TMPRSS11D (Transmembrane protease serine 11D), Homo sapiens [O60235]

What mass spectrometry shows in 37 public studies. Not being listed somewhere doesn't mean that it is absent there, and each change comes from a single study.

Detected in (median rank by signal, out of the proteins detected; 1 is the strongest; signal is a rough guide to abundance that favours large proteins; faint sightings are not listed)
• uterine fluid — no. 300 of 2400 (1 study)
• saliva (microbial community with Homo sapiens) — no. 310 of 1100 (1 study)
• saliva — no. 280 of 740 (13 studies, middle half 160 to 340)
• sputum — no. 580 of 1800 (3 studies, 400 to 600)
• gingiva — no. 680 of 1400 (1 study)
• skin organoid epidermis — no. 1700 of 7100 (1 study)
• urine — no. 990 of 2000 (3 studies, 630 to 1200)
• esophagus — no. 1500 of 4600 (4 studies, 730 to 2300)
• gingival crevicular fluid (Homo sapiens with microbial community) — no. 1200 of 2500 (1 study)
• esophageal epithelium — no. 1400 of 2500 (1 study)
• stratum corneum — no. 1900 of 3500 (1 study)
• bronchial epithelial cells (Homo sapiens with Severe acute respiratory syndrome coronavirus 2) — no. 2900 of 5400 (1 study)
• bronchial epithelial cells (Homo sapiens with Severe acute respiratory syndrome-related coronavirus) — no. 3000 of 5400 (1 study)
• bronchial epithelial cells — no. 3400 of 5500 (1 study)
• skin — no. 3500 of 5400 (1 study)
• organotypic epidermis — no. 4000 of 6700 (1 study)
• head and neck squamous cell carcinoma tumor — no. 5100 of 9200 (1 study)

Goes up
• albumin-depleted amniotic fluid from pregnant women; about 26 weeks vs about 20 weeks of gestation: 1.8× (n=7)
• albumin-depleted amniotic fluid from pregnant women; about 31-33 weeks vs about 20 weeks of gestation: 3.6× (n=7)
• albumin-depleted amniotic fluid from pregnant women; about 31-33 weeks vs about 26 weeks of gestation: 1.8× (n=7)
• extracellular vesicles isolated from human amniotic fluid; term vs second trimester gestation: 6.4× (n=6)
• primary normal human bronchial epithelial cells (NHBE) grown in culture; SARS-CoV-2 infection vs mock, both vehicle-treated: 1.5× (n=6)
• early-stage non-small cell lung cancer tumours; squamous cell carcinoma vs adenocarcinoma: 2.1× (n=32)